== Polar metabolites in human A549 cells infected with Rickettsia parkeri (HILIC, negative mode) ==

Human A549 lung adenocarcinoma cells were infected with Rickettsia parkeri, an obligate cytosolic bacterium that depends on host metabolites, and cultured for four days at 33 °C. Methanol extracts were analysed by hydrophilic interaction chromatography with negative-mode mass spectrometry.

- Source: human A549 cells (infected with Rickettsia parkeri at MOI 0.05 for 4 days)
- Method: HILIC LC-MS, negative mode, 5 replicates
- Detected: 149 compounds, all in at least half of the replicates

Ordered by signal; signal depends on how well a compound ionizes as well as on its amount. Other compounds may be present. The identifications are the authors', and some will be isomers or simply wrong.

- Lactic acid
- Succinic acid
- Glutamic acid
- Glutathione
- UDP-N-acetylglucosamine
- Glucose 1-phosphate
- Glutamine
- UDP-glucose
- UDP-glucuronic acid
- Hypoxanthine
- Threonine
- Phosphoenolpyruvic acid
- Dihydroxyacetone phosphate
- Pantothenic acid
- Aspartic acid
- Uridine
- Citric acid
- Glutathione disulfide
- Inosine
- UMP
- 2-Phosphoglyceric acid
- NAD+
- Citrulline
- Glucose 6-phosphate
- AMP
- Cysteinylglycine
- 16-Hydroxyhexadecanoic acid
- Glycerol phosphate
- Serine
- Gluconic acid
- N-Acetylalanine
- S-Lactoylglutathione
- N-Acetyllactosamine
- Fructose 1,6-bisphosphate
- Isocitric acid
- Xanthine
- Histidine
- Arginine
- Leucyl-Leucine
- N-Acetylneuraminic acid
- Valyl-Threonine
- Ribulose 5-phosphate
- ADP-ribose
- Val-Asp
- N-Acetylgalactosaminitol
- Val-Leu
- Val-Ser
- Cysteine-glutathione disulfide
- Fructose 1-phosphate
- Val-Ile
- Val-Glu
- 4-Hydroxyphenyllactic acid
- Ser-Val
- N-Acetylaspartylglutamic acid
- Fructose
- Uracil
- Alanyl-Glutamic acid
- NADP+
- Allantoin
- Cystathionine
- Alanine
- GMP
- Pro-Asp
- Arabinonic acid
- UDP-xylose
- ADP
- Hypotaurine
- Ribose 5-phosphate
- N-Acetylmethionine
- Glu-Lys
- Dimethylarginine
- 2-Keto-gulonic acid
- FAD
- Malic acid
- N-Formylmethionine
- Ala-Ala
- Ile-Gln
- Guanine
- Tyr-Thr
- Valyl-Asparagine
- Asp-Asp
- Cyclic ADP-ribose
- Gly-Lys
- Val-Phe
- Ala-Pro
- Pro-Ser
- Isoleucyl-Phenylalanine
- Glycyl-Valine
- CMP
- Glu-Thr
- Leu-Asn
- Guanosine
- Tyr-Asp
- NADH
- GDP-fucose
- Trehalose
- Glu-Gln
- Ala-Asp
- S-Adenosylhomocysteine
- Erythrose 4-phosphate
- Threonyl-Proline
- Pro-Glu
- gamma-Glutamylglutamic acid
- Val-Gln
- Glu-Tyr
- Taurine
- Coenzyme A
- Val-Lys
- Adenosine
- Valyl-Valine
- 3'-Sialyllactose
- Glu-Pro
- Ala-Thr
- N-Acetylhistidine
- Leu-Gln
- Aspartyl-Leucine
- Leu-Ser
- Phe-Tyr
- IMP
- Gly-Gly
- Alanyl-lysine
- Phe-Gly-Gly
- Asp-Lys
- Ile-Asn
- N-Acetylaspartic acid
- Carnosine
- 2-Hydroxyquinoline
- Gly-Glu
- GDP-mannose
- Arg-Leu
- Tyr-Leu
- Thr-Ala
- Tyr-Gln
- Valyl-Glycine
- Thr-Glu
- gamma-Glutamylcysteine
- Thr-Lys
- Leu-Lys
- Ser-Tyr
- Isoleucine
- Asp-Glu
- Phe-Val
- Cystine
- N6-Acetyllysine
- Pseudouridine
- Phe-Phe
- 4-Pyridoxic acid
- Met-Asp
- Met-Glu

Lactate, succinate, glutamate and glutathione head the list, followed by UDP-linked sugars and glycolytic intermediates. Citrulline appears among the more abundant molecules in infected cells. The extract mixes host and bacterial metabolites.